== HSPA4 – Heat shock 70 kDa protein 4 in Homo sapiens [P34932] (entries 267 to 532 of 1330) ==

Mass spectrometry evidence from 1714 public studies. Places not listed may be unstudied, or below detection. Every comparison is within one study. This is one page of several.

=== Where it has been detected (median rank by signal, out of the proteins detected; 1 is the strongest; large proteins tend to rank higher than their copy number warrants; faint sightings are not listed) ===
- SK-N-BE(2) cells (Homo sapiens with Human alphaherpesvirus 3)  rank 190 of 5600 (1 study)
- myospheres  rank 130 of 2500 (1 study)
- EOL-1 cells  rank 200 of 5900 (1 study)
- H226 cells  rank 150 of 3100 (1 study)
- dorsolateral prefrontal cortex  rank 140 of 2800 (1 study)
- midbrain organoids  rank 170 of 4400 (2 studies, 110 to 230)
- iPSC-derived neurons  rank 220 of 6800 (6 studies, 98 to 320)
- SeAx cells  rank 160 of 3500 (1 study)
- LN-229 cells  rank 120 of 2000 (2 studies, 93 to 140)
- MOLT-16 cells  rank 160 of 3400 (1 study)
- ECRF24 cells  rank 150 of 3300 (1 study)
- OCI-AML3 cells  rank 180 of 4300 (3 studies, 130 to 250)
- OV81.2 cells  rank 230 of 7200 (1 study)
- Jurkat cells  rank 210 of 5900 (18 studies, middle half 100 to 260)
- ML-2 cells  rank 210 of 5800 (1 study)
- Hs 766T cells  rank 130 of 2400 (2 studies, 120 to 150)
- BJ-5ta cells  rank 220 of 6400 (1 study)
- LNCaP AI cells  rank 220 of 6700 (1 study)
- CD34+ hematopoietic stem/progenitor cells  rank 230 of 7000 (1 study)
- dental pulp stem cells  rank 180 of 4400 (1 study)
- H1299 cells  rank 240 of 7300 (3 studies, 160 to 270)
- HEK293 cells  rank 200 of 5100 (52 studies, middle half 110 to 320)
- Flp-In 293 cells  rank 240 of 7700 (1 study)
- KMS-34 cells  rank 190 of 4700 (1 study)
- Flp-In T-REx 293 cells  rank 250 of 8300 (1 study)
- dermal lymphatic endothelial cells  rank 190 of 4600 (1 study)
- HFE cells  rank 120 of 1700 (1 study)
- trophectoderm stem cells  rank 160 of 3000 (1 study)
- Huh1 cells  rank 220 of 5900 (2 studies, 68 to 360)
- prostate tumor xenograft  rank 110 of 1500 (1 study)
- pluripotent stem cells  rank 220 of 5600 (1 study)
- fibroblasts (Homo sapiens with Human betaherpesvirus 5)  rank 240 of 6900 (1 study)
- patient-derived tumoroids  rank 230 of 6600 (1 study)
- SK-MEL-147 cells  rank 260 of 8000 (1 study)
- HPAF-II cells  rank 150 of 2700 (3 studies, 130 to 230)
- Caki-1 cells  rank 140 of 2200 (3 studies, 93 to 140)
- Ramos cells  rank 200 of 4500 (5 studies, 160 to 550)
- HEK293T cells (Homo sapiens with Severe acute respiratory syndrome coronavirus 2)  rank 210 of 5200 (1 study)
- THP-1 cells (Homo sapiens with Mycobacterium marinum)  rank 160 of 3100 (1 study)
- SW480 cells  rank 240 of 6500 (9 studies, middle half 69 to 260)
- HPB-ALL cells  rank 170 of 3200 (1 study)
- dermal microvascular endothelial cells  rank 240 of 6700 (2 studies, 87 to 400)
- DKFZ-BT66 cells  rank 230 of 5700 (1 study)
- SW620 cells  rank 210 of 5000 (6 studies, 120 to 330)
- mesenchymal stem cells  rank 210 of 4800 (4 studies, 110 to 1400)
- glioma stem cells  rank 250 of 7000 (3 studies, 140 to 420)
- H292 cells  rank 120 of 1700 (1 study)
- RCC4 cells  rank 240 of 6300 (1 study)
- RD cells  rank 270 of 7700 (2 studies, 220 to 320)
- trophoblast stem cells  rank 220 of 5200 (2 studies, 66 to 370)
- MO3.13 cells  rank 130 of 1800 (4 studies, 58 to 210)
- THP-1 cells  rank 200 of 4400 (19 studies, middle half 160 to 310)
- 3D bone model  rank 180 of 3300 (1 study)
- stem cell-derived cardiomyocyte aggregates  rank 190 of 4000 (1 study)
- iPSC-derived cardiac cells  rank 250 of 6800 (1 study)
- breast cell lines  rank 150 of 2300 (1 study)
- K562 cells  rank 240 of 5900 (24 studies, middle half 140 to 290)
- KARPAS-45 cells  rank 180 of 3400 (1 study)
- brain organoids (Homo sapiens with Oropouche virus)  rank 220 of 5200 (1 study)
- PANC-1 and stellate cell co-culture  rank 150 of 2200 (1 study)
- MKN cells  rank 150 of 2200 (1 study)
- MRC-5 cells  rank 190 of 3500 (3 studies, 83 to 270)
- CFPAC-1 cells  rank 150 of 2200 (2 studies, 130 to 160)
- cortical neurons  rank 150 of 2200 (1 study)
- SiHa cells  rank 120 of 1400 (1 study)
- JSQ-3 cells  rank 180 of 3300 (1 study)
- brainstem organoids  rank 180 of 3000 (1 study)
- HPDE cells  rank 160 of 2500 (1 study)
- T-REx-293 cells  rank 270 of 7100 (2 studies, 160 to 380)
- THP-1 macrophages  rank 180 of 3200 (11 studies, middle half 110 to 300)
- podocytes  rank 170 of 2700 (2 studies, 150 to 190)
- LS174T cells  rank 230 of 4700 (2 studies, 130 to 320)
- OVCAR-8 cells  rank 260 of 6000 (3 studies, 50 to 320)
- SH-SY5Y cells  rank 280 of 7100 (16 studies, middle half 160 to 370)
- 786-O cells  rank 140 of 1900 (2 studies, 120 to 160)
- NCI-H660 cells  rank 320 of 9500 (1 study)
- KM12SM cells  rank 270 of 6700 (1 study)
- SK-OV-3 cells  rank 210 of 3900 (5 studies, 170 to 430)
- SK-N-SH cells (Homo sapiens with West Nile virus)  rank 190 of 3200 (1 study)
- U251 cells  rank 240 of 5400 (3 studies, 230 to 270)
- SW1710 cells  rank 170 of 2500 (1 study)
- SK-N-SH cells (Homo sapiens with Japanese encephalitis virus)  rank 190 of 3200 (1 study)
- A549-ACE2 cells (Homo sapiens with Severe acute respiratory syndrome-related coronavirus)  rank 250 of 5700 (1 study)
- brain microvascular endothelial cells  rank 240 of 4900 (5 studies, 210 to 510)
- NB4 cells  rank 240 of 4900 (2 studies, 210 to 260)
- telencephalic organoids  rank 260 of 5900 (1 study)
- RPTEC/TERT1 cells  rank 200 of 3300 (2 studies, 180 to 210)
- neural progenitor cells  rank 260 of 5700 (5 studies, 120 to 350)
- ovarian carcinoma  rank 230 of 4400 (1 study)
- RMG-1 cells  rank 170 of 2500 (1 study)
- HMy2.C1R cells  rank 300 of 7700 (1 study)
- SUM159PT cells  rank 260 of 5600 (6 studies, 64 to 440)
- peripheral blood mononuclear cells  rank 260 of 5900 (5 studies, 120 to 910)
- OSU-CLL cells  rank 100 of 840 (1 study)
- bronchial epithelial cells (Homo sapiens with Severe acute respiratory syndrome-related coronavirus)  rank 250 of 5400 (1 study)
- T47D cells  rank 230 of 4300 (8 studies, middle half 140 to 350)
- HT-29 cells  rank 290 of 7100 (6 studies, 130 to 1100)
- HSB-2 cells  rank 200 of 3300 (1 study)
- bronchial epithelial cells (Homo sapiens with Severe acute respiratory syndrome coronavirus 2)  rank 260 of 5400 (1 study)
- enteroids  rank 280 of 6300 (1 study)
- prefrontal cortex  rank 140 of 1600 (3 studies, 120 to 320)
- MKL-1 cells (Homo sapiens with Merkel cell polyomavirus)  rank 220 of 3900 (1 study)
- ovarian tumor  rank 300 of 7300 (3 studies, 280 to 880)
- BLM cells  rank 310 of 7700 (1 study)
- HPAC cells  rank 170 of 2400 (3 studies, 110 to 190)
- mesangial cells  rank 290 of 6800 (1 study)
- pancreatic stellate cells  rank 180 of 2600 (2 studies, 99 to 260)
- SET-2 cells  rank 270 of 5900 (1 study)
- HEK293A cells  rank 240 of 4400 (1 study)
- KG-1 cells  rank 280 of 6000 (1 study)
- double-positive cells  rank 280 of 5800 (1 study)
- ALL-SIL cells  rank 210 of 3300 (1 study)
- Hs68 cells  rank 120 of 1200 (1 study)
- HAP1 cells  rank 300 of 7000 (12 studies, middle half 120 to 390)
- blastocyst  rank 280 of 5800 (1 study)
- NLF cells  rank 220 of 3600 (1 study)
- Capan-2 cells  rank 180 of 2400 (3 studies, 110 to 190)
- BJ fibroblasts  rank 180 of 2500 (1 study)
- SCC61 cells  rank 210 of 3300 (1 study)
- pancreatic ductal adenocarcinoma cells  rank 140 of 1400 (1 study)
- low-density neutrophils  rank 210 of 3200 (1 study)
- peripheral blood leukocytes  rank 240 of 4100 (1 study)
- PC-3 cells  rank 280 of 5800 (10 studies, middle half 170 to 480)
- neurons  rank 280 of 5800 (1 study)
- LX-2 cells  rank 320 of 7300 (2 studies, 260 to 380)
- QBI-293 cells  rank 310 of 7000 (1 study)
- SNU-475 cells  rank 120 of 1000 (1 study)
- 22Rv1 cells  rank 270 of 5100 (9 studies, middle half 150 to 590)
- LPS141 cells  rank 310 of 6600 (1 study)
- SK-N-SH cells  rank 220 of 3300 (1 study)
- NCI-H292 cells  rank 170 of 2000 (1 study)
- bone marrow stromal stem cells  rank 230 of 3700 (1 study)
- H1792 cells  rank 210 of 2900 (1 study)
- OVCAR-3 cells  rank 330 of 7300 (3 studies, 300 to 770)
- fibroblasts  rank 290 of 5700 (6 studies, 98 to 440)
- bronchial epithelial cells  rank 240 of 3700 (3 studies, 220 to 290)
- MEG-01 cells  rank 330 of 7300 (2 studies, 270 to 390)
- pancreatic β-like cell spheroids  rank 190 of 2400 (1 study)
- SK-N-BE(2) cells  rank 320 of 6600 (2 studies, 230 to 400)
- KYSE-270 cells  rank 350 of 8300 (1 study)
- MelJuSo cells  rank 280 of 5000 (2 studies, 160 to 400)
- prostate cancer cells  rank 330 of 7100 (3 studies, 230 to 600)
- foreskin fibroblasts  rank 220 of 3000 (3 studies, 160 to 770)
- T-ALL cells  rank 280 of 4800 (2 studies, 49 to 500)
- A375R cells  rank 300 of 5600 (1 study)
- triple-negative breast cancer cells  rank 190 of 2300 (1 study)
- ABC-1 cells  rank 230 of 3300 (1 study)
- SU.86.86 cells  rank 360 of 7900 (1 study)
- internal thoracic artery endothelial cells  rank 220 of 3000 (1 study)
- astrocytes (Homo sapiens with Severe acute respiratory syndrome coronavirus 2)  rank 300 of 5600 (1 study)
- imBMEP-A cells  rank 240 of 3500 (1 study)
- intrahepatic cholangiocarcinoma cell lines  rank 210 of 2700 (1 study)
- iris  rank 210 of 2800 (1 study)
- melanoma  rank 350 of 7300 (3 studies, 130 to 960)
- kidney cortex  rank 280 of 4600 (2 studies, 270 to 290)
- intestinal epithelial cell monolayers  rank 300 of 5500 (1 study)
- MCF7 cells  rank 270 of 4200 (37 studies, middle half 160 to 370)
- cartilage chondrocytes  rank 230 of 3100 (1 study)
- neuroblastoma cells  rank 160 of 1600 (3 studies, 83 to 280)
- OMM2.3 cells  rank 240 of 3300 (1 study)
- HT-1080 cells  rank 300 of 5000 (5 studies, 110 to 510)
- MCF10A cells  rank 240 of 3400 (11 studies, middle half 110 to 300)
- entorhinal cortex  rank 290 of 4800 (1 study)
- KG-1a cells  rank 320 of 6000 (1 study)
- MM.1S cells  rank 320 of 5600 (8 studies, middle half 200 to 480)
- frontal cortex  rank 250 of 3500 (6 studies, 160 to 380)
- BT-20 cells  rank 330 of 6000 (2 studies, 120 to 540)
- neural stem cells  rank 390 of 8400 (2 studies, 380 to 400)
- LOUCY cells  rank 260 of 3600 (1 study)
- DU145 cells  rank 340 of 6200 (2 studies, 250 to 420)
- Caki-2 cells  rank 200 of 2100 (2 studies, 120 to 270)
- glioblastoma tumor  rank 240 of 3100 (1 study)
- BT-474 cells  rank 330 of 5800 (4 studies, 180 to 480)
- astrocytes  rank 280 of 4000 (3 studies, 270 to 380)
- A431 cells  rank 340 of 6200 (4 studies, 190 to 720)
- HEL cells  rank 320 of 5500 (1 study)
- synovial membrane  rank 360 of 7000 (1 study)
- HL-60 cells  rank 300 of 4600 (6 studies, 86 to 530)
- organotypic epidermis  rank 360 of 6700 (1 study)
- LP-1 cells  rank 400 of 8100 (1 study)
- bone marrow mesenchymal stem cells  rank 280 of 4000 (3 studies, 75 to 1200)
- uterine fluid  rank 220 of 2400 (1 study)
- NCI-H2030 cells  rank 340 of 5600 (2 studies, 330 to 340)
- brain  rank 310 of 4700 (5 studies, 250 to 450)
- Huh7 cells  rank 360 of 6500 (14 studies, middle half 140 to 420)
- D283 Med cells  rank 440 of 9600 (1 study)
- skin organoid epidermis  rank 380 of 7100 (1 study)
- SK-MEL-239 cells  rank 310 of 4700 (1 study)
- astrocytes (Homo sapiens with Human immunodeficiency virus 1 with Severe acute respiratory syndrome coronavirus 2)  rank 340 of 5600 (1 study)
- iPSC-derived podocytes  rank 260 of 3400 (1 study)
- CD34+ bone marrow cells  rank 290 of 4100 (1 study)
- KM12C cells  rank 370 of 6800 (1 study)
- skin fibroblasts  rank 280 of 3900 (10 studies, middle half 250 to 330)
- glioblastoma  rank 270 of 3400 (8 studies, middle half 190 to 430)
- aortic endothelial cells  rank 360 of 6100 (2 studies, 220 to 490)
- NBL-S cells  rank 280 of 3900 (1 study)
- CD4+ T cells  rank 330 of 5200 (4 studies, 270 to 1700)
- temporal lobe  rank 280 of 3800 (1 study)
- parietal cortex  rank 280 of 3700 (1 study)
- monocyte-derived mature dendritic cells (Homo sapiens with Human alphaherpesvirus 1)  rank 290 of 3900 (1 study)
- iPSC-derived cardiomyocytes  rank 310 of 4600 (8 studies, middle half 250 to 460)
- cancer-associated fibroblasts  rank 380 of 6700 (2 studies, 230 to 520)
- Merkel cell carcinoma xenograft tumor (Homo sapiens with Mus musculus)  rank 480 of 11000 (1 study)
- skin-derived mast cells  rank 300 of 4100 (1 study)
- JHOC-5 cells  rank 380 of 6900 (2 studies, 380 to 390)
- medulloblastoma  rank 410 of 7700 (2 studies, 170 to 640)
- reticulocytes  rank 160 of 1200 (1 study)
- liver sinusoidal endothelial cells  rank 390 of 6800 (1 study)
- peripheral blood leukemia cells  rank 350 of 5600 (3 studies, 320 to 510)
- 143B cells  rank 320 of 4500 (1 study)
- thymus  rank 260 of 3100 (1 study)
- proximal tubular epithelial cells  rank 380 of 6400 (1 study)
- hippocampus  rank 310 of 4100 (4 studies, 120 to 450)
- BxPC-3 cells  rank 280 of 3300 (3 studies, 170 to 280)
- HUVEC  rank 370 of 6000 (7 studies, 130 to 490)
- HSMM-C3 cells  rank 310 of 4100 (1 study)
- endometrium  rank 300 of 4000 (1 study)
- right atrium  rank 350 of 5200 (2 studies, 260 to 430)
- SQ20B cells  rank 270 of 3200 (1 study)
- keratinocytes  rank 310 of 4100 (6 studies, 140 to 550)
- mature monocyte-derived dendritic cells (Homo sapiens with human herpesvirus 1)  rank 300 of 3800 (1 study)
- cerebral cortex  rank 330 of 4600 (6 studies, 130 to 630)
- endothelial colony forming cells  rank 440 of 8300 (1 study)
- NUGC cells  rank 230 of 2200 (1 study)
- BEAS-2B cells  rank 240 of 2500 (3 studies, 87 to 360)
- mature monocyte-derived dendritic cells (Homo sapiens with human herpesvirus 2)  rank 300 of 3800 (1 study)
- iPSC-derived dopaminergic neurons  rank 460 of 8800 (1 study)
- umbilical vein endothelial cells  rank 320 of 4100 (6 studies, 100 to 490)
- pancreatic cancer cells  rank 390 of 6300 (3 studies, 100 to 500)
- H460 cells  rank 340 of 4800 (2 studies, 300 to 380)
- MDA-MB-435 cells  rank 220 of 2000 (1 study)
- U937 cells  rank 370 of 5400 (6 studies, 29 to 630)
- HCC38 cells  rank 160 of 960 (1 study)
- pancreatic tumor  rank 360 of 5100 (4 studies, 230 to 530)
- AGS cells  rank 370 of 5300 (3 studies, 320 to 390)
- brain endothelial cells  rank 470 of 8500 (1 study)
- NIH:OVCAR-3 cells  rank 360 of 4900 (1 study)
- HFF-1 cells (Homo sapiens with Human betaherpesvirus 5)  rank 360 of 5100 (1 study)
- kidney endothelial cells  rank 470 of 8500 (1 study)
- pancreatic islets  rank 350 of 4700 (3 studies, 270 to 610)
- CD4+CCR6+ T cells  rank 360 of 5000 (1 study)
- bone marrow plasma cells  rank 360 of 4900 (2 studies, 130 to 590)
- myoblasts  rank 260 of 2700 (2 studies, 200 to 330)
- MV4-11 cells  rank 410 of 6300 (6 studies, 160 to 950)
- microglia  rank 440 of 7200 (1 study)
- mitral valve  rank 280 of 3000 (1 study)
- SU-DIPGXIII cells  rank 260 of 2600 (1 study)
- air-liquid interface bronchial epithelial cultures (Homo sapiens with Rhinovirus C)  rank 230 of 1900 (1 study)
- medulla oblongata  rank 280 of 2900 (1 study)
- T cells  rank 320 of 3700 (7 studies, 130 to 970)
- bone marrow stromal cells  rank 280 of 2800 (2 studies, 180 to 380)
- skeletal muscle myotubes  rank 300 of 3400 (2 studies, 110 to 500)
- hematopoietic stem cells  rank 310 of 3500 (1 study)
- ARPE-19 cells  rank 420 of 6600 (2 studies, 160 to 690)
- HepG2 cells  rank 410 of 6000 (20 studies, middle half 160 to 550)
- iPSC-derived cardioids  rank 360 of 4600 (1 study)
- iPSC-derived astrocytes  rank 440 of 6800 (4 studies, 280 to 790)
- iPSC-derived endothelial cells  rank 430 of 6700 (1 study)
- OE33 cells  rank 360 of 4600 (2 studies, 280 to 440)
- cardiac endothelial cells  rank 490 of 8400 (1 study)
- HGEK-16 gingival keratinocytes (Homo sapiens with Aggregatibacter aphrophilus)  rank 310 of 3300 (1 study)
- mature monocyte-derived dendritic cells  rank 330 of 3800 (1 study)
- granulosa cells  rank 340 of 4000 (4 studies, 150 to 510)
- OMM2.5 cells  rank 310 of 3400 (1 study)
- chronic lymphocytic leukemia cells  rank 330 of 3800 (3 studies, 160 to 460)
- T24 cells  rank 360 of 4400 (4 studies, 48 to 760)